== PHETA1 – Sesquipedalian-1, Homo sapiens ==

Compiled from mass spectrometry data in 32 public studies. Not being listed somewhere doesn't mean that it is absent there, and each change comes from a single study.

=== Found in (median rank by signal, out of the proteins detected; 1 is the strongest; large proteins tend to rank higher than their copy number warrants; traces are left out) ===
jejunal enteroids — rank 1800 of 6700 (1 study)
jejunal enterocytes — rank 1700 of 6200 (1 study)
jejunal mucosa — rank 2000 of 6400 (1 study)
iPSC-derived neurons — rank 3600 of 7600 (2 studies, 2900 to 4400)
SW1463 cells — rank 4600 of 8600 (1 study)
blastocyst — rank 3800 of 5800 (1 study)
GP2d cells — rank 4000 of 6200 (1 study)
induced neurons — rank 4900 of 8700 (2 studies, 4400 to 5300)
microglia — rank 4600 of 7200 (1 study)
Huh7 cells — rank 5500 of 9800 (3 studies, 5000 to 6500)
U2OS cells — rank 5200 of 8700 (1 study)
SH-SY5Y cells — rank 5600 of 8400 (1 study)

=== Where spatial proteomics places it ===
ribosome — SGBS adipocytes

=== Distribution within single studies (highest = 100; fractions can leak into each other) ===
kidney cancer cell lines 100, prostate cancer cell lines 72, pleura cancer cell lines 65, large intestine cancer cell lines 61, down to bone cancer cell lines 36
HCC1187 cells 100, SK-BR-3 cells 77, HCC1569 cells 72, HCC1937 cells 60, down to LCC2 cells 50
Kasumi-10 cells 100, ALL-PO cells 95, 697 cells 81, NALM-16 cells 77, down to P12-ICHIKAWA cells 19

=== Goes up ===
22Rv1 prostate cancer cells vs benign RWPE-1 cells, both in MEM [human 22Rv1 prostate cancer cells vs human RWPE-1 benign prostate epithelial cells]: quantified only in 22Rv1 (n=3)
narciclasine (24 h) vs DMSO [human HMC3 microglial cells]: 2.2-fold (n=3)
Torin2 (24 h) vs DMSO [human HMC3 microglial cells]: 3.2-fold (n=3)
replicative senescence vs proliferative cells [human IMR90 lung fibroblasts]: 2-fold (n=4)
Ngn2-induced neurons (18 days) vs hiPSCs [human hiPSC-derived Ngn2-induced neurons vs human hiPSCs]: 4.6-fold (n=2)
day 4 vs day 0 of neuronal differentiation [H9 human embryonic stem cells differentiating into induced neurons by NGN2 induction]: 1.4-fold (n=2)
day 6 vs day 0 of neuronal differentiation [H9 human embryonic stem cells differentiating into induced neurons by NGN2 induction]: 1.8-fold (n=2)
day 8 vs day 0 of neuronal differentiation [H9 human embryonic stem cells differentiating into induced neurons by NGN2 induction]: 2-fold (n=2)
day 10 vs day 0 of neuronal differentiation [H9 human embryonic stem cells differentiating into induced neurons by NGN2 induction]: 2.2-fold (n=2); this study has 2 more such comparisons
day 7 of neuronal induction vs undifferentiated iPSCs [human iPSC-derived cells carrying doxycycline-inducible NGN2, cultured feeder-free]: 3.6-fold (n=3)
day 14 of neuronal induction vs undifferentiated iPSCs [human iPSC-derived cells carrying doxycycline-inducible NGN2, cultured feeder-free]: 4.3-fold (n=3)
day 9 of differentiation vs day 0 iPSCs [human Ff-I01 iPSCs differentiated into hepatocyte-like cells in 2D culture]: 1.6-fold (n=3)
day 11 of differentiation vs day 0 iPSCs [human Ff-I01 iPSCs differentiated into hepatocyte-like cells in 2D culture]: 1.8-fold (n=3)
day 13 of differentiation vs day 0 iPSCs [human Ff-I01 iPSCs differentiated into hepatocyte-like cells in 2D culture]: 2.1-fold (n=3)
day 17 of differentiation vs day 0 iPSCs [human Ff-I01 iPSCs differentiated into hepatocyte-like cells in 2D culture]: 1.9-fold (n=2)
day 21 of differentiation vs day 0 iPSCs [human Ff-I01 iPSCs differentiated into hepatocyte-like cells in 2D culture]: 2.7-fold (n=3)
basal-out suspension culture vs Matrigel culture, both in differentiation medium for 6 days [human jejunal enteroids derived from adult stem cells]: 1.6-fold (n=4)
apical-out suspension culture vs Matrigel culture, both in differentiation medium for 6 days [human jejunal enteroids derived from adult stem cells]: 1.6-fold (n=4)
PC3 prostate cancer cells vs benign RWPE-1 cells, both in MEM [human PC3 prostate cancer cells vs human RWPE-1 benign prostate epithelial cells]: quantified only in PC3 (n=3)
day 18 vs day 0 of neuronal induction, 2D culture [human ReNcell neural stem cells differentiated into neurons]: 1.5-fold (n=2)
differentiated vs undifferentiated, wild type [human SH-SY5Y neuroblastoma cells]: 1.8-fold (n=3)
EZH2 inhibitor vs DMSO [human SU-DHL-6 diffuse large B cell lymphoma cells]: 1.6-fold (n=4)
DOT1L inhibitor plus EZH2 inhibitor vs DMSO [human SU-DHL-6 diffuse large B cell lymphoma cells]: 1.9-fold (n=4)

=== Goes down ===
DMAG-17 (3 days) vs untreated [proliferative early-passage human IMR90 lung fibroblasts]: 1.8-fold (n=3)
iPSC 201B7 vs parental dermal fibroblasts [human induced pluripotent stem cells 201B7 vs human dermal fibroblasts HDF1388 in culture]: 2.5-fold (n=3)
compound T (48 h) vs DMSO [human LNCaP cells]: 1.7-fold (n=3)
10 µM TBBPA vs DMSO (8 days) [in vitro differentiated human SGBS adipocytes]: 1.7-fold (n=4)
10 µM TCBPA vs DMSO (8 days) [in vitro differentiated human SGBS adipocytes]: 1.5-fold (n=4)

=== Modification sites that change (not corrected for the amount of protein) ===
S213 phosphorylation (Q8N4B1): 10% serum (10 min) vs untreated [human DLD-1 cells]: 4.3-fold higher (n=4)
S213 phosphorylation (Q8N4B1): 10% serum (10 min) vs untreated [human HaCaT cells]: 2.4-fold higher (n=4)
S213 phosphorylation (Q8N4B1): glucagon vs vehicle [human hepatocellular carcinoma cells, phosphopeptide-enriched]: quantified only in glucagon (n=4)
S213 phosphorylation (Q8N4B1): GLP-1 (100 nM) vs buffer with 10 mM glucose [human pancreatic islets from an organ donor]: 4.5-fold lower (n=4)